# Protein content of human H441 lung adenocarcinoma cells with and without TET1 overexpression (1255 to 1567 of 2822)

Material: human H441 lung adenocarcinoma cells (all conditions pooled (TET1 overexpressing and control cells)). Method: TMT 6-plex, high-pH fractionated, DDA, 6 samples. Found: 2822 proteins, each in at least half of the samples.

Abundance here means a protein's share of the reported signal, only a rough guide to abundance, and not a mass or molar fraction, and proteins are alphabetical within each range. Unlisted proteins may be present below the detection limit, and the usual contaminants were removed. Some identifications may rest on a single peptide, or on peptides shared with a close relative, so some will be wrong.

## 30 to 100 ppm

- ABI1
- ACAD8
- ACBD3
- ACTL6A
- ADAM10
- ADGRE5
- AFDN
- AFG3L2
- AGFG1
- AGK
- AGPS
- AHSA1
- ALDH3B1
- ALDH6A1
- ALDH9A1
- AP1G1
- AP1M2
- AP2A1
- APP
- ARF5
- ARL6IP1
- ARPC5
- ATIC
- ATP2B1
- ATP6V0D1
- B4GALT1
- BCL2L1
- BRIX1
- C2orf49
- C4A
- CAB39
- CAMK2D
- CAPG
- CBR1
- CCAR2
- CD109
- CD99
- CDK5RAP3
- CDV3
- CHCHD2
- CHMP3
- CHMP5
- CIRBP
- CMAS
- CNDP2
- CNPY2
- COMT
- COPZ1
- CPNE3
- CPSF1
- CPT1A
- CPT2
- CRYZ
- CTNNBL1
- CTSZ
- CUL1
- CUX1
- DARS2
- DCPS
- DCXR
- DDX27
- DDX41
- DDX47
- DHX30
- DIABLO
- DPM3
- DUT
- DYNLL2
- EFHD2
- EGFR
- EHD1
- EI24
- EIF3F
- EIF5
- EIF5B
- EMC1
- EMC10
- EMG1
- ENDOD1
- ENY2
- EPB41L1
- ERGIC2
- ERLIN1
- ETF1
- FAHD1
- FAM50A
- FAM83H
- FDX1
- FKBP4
- FKBP8
- FMR1
- FUCA1
- G6PD
- GAR1
- GBE1
- GCN1
- GGH
- GGT1
- GLG1
- GNA11
- GNAS
- GNG12
- GON7
- GORASP2
- GOSR2
- GPX1
- GRHPR
- GSTZ1
- H1-0
- HEATR1
- HINT1
- HMGN3
- HNRNPUL1
- HPCAL1
- HPRT1
- HSD17B12
- HSP90AB4P
- HSPA4
- HSPH1
- HTATSF1
- IARS1
- IGF2R
- IK
- ITGAV
- ITGB4
- ITPRID2
- JPT2
- KDM1A
- KHDRBS3
- KIAA2013
- KPNA4
- LARP1
- LEMD2
- LENG8
- LMF2
- LNPEP
- LNPK
- LRPAP1
- LRRC47
- LSG1
- LYAR
- MAIP1
- MBOAT2
- MCU
- ME3
- MECP2
- MIA3
- MLEC
- MPHOSPH6
- MPZL1
- MRPL14
- MRPL17
- MRPL18
- MRPL24
- MRPL39
- MRPL40
- MRPL54
- MRPS18A
- MRPS2
- MRPS22
- MT1L
- MTCH2
- MUC4
- MYD88
- NAA10
- NACA
- NAPG
- NARS2
- NAXE
- NCBP3
- NCOA5
- NDC1
- NDUFA9
- NDUFB7
- NDUFV2
- NKRF
- NKX2-1
- NOC2L
- NSA2
- NSUN2
- NUP205
- NUP210
- NUP35
- OPA1
- PACSIN2
- PAM16
- PBXIP1
- PCNP
- PCYOX1
- PDCD11
- PFDN1
- PGM1
- PHPT1
- PIGT
- PKP2
- PLGRKT
- PLOD1
- PLS1
- POGLUT3
- POLDIP2
- POLDIP3
- POLR1C
- POLR2I
- PON3
- PPP1CB
- PPP1CC
- PPP4R3A
- PRKAR1A
- PRMT1
- PRPF38B
- PRRC1
- PRRC2C
- PRSS8
- PRXL2A
- PSAT1
- PSIP1
- PSMA5
- PSMD8
- PSME3
- PTPRJ
- PTTG1IP
- PUM3
- PURA
- RAB21
- RAB3D
- RAB5B
- RAC1
- RAD21
- RAE1
- RBM12
- RBMS2
- REEP6
- RHEB
- RHOT2
- RNF40
- RNH1
- RNPEP
- RPL35A
- RPL9
- RPP30
- RPS6KA3
- RRP1
- RTCB
- RTN3
- SAE1
- SAP18
- SAR1A
- SART3
- SCAMP1
- SDCBP
- SEC31A
- SEPTIN9
- SF1
- SF3A3
- SFN
- SLC25A4
- SLC30A9
- SMARCA4
- SMPDL3B
- SNAP29
- SNRPB2
- SOAT1
- SRI
- SRP72
- SRSF2
- SSR4
- STAM
- STAT3
- STK26
- STX18
- STX5
- STX6
- SVIL
- SYPL1
- SYVN1
- TBRG4
- TGM2
- TGOLN2
- THOC2
- TIMM13
- TIMM50
- TIMM8A
- TMA7
- TMEM45B
- TMF1
- TOMM22
- TOMM40
- TP53BP1
- TPBG
- TPP1
- TPX2
- TRIP11
- TRIR
- TRMT10C
- TUBB3
- UBAP2L
- UBE2I
- UGGT1
- UPP1
- UTRN
- VASP
- VBP1
- WDHD1
- WDR36
- WDR75
- WFS1
- YIPF5
- YTHDF2
- YWHAH
- ZC3H11A
- ZC3H18
- ZC3H4
- ZNF638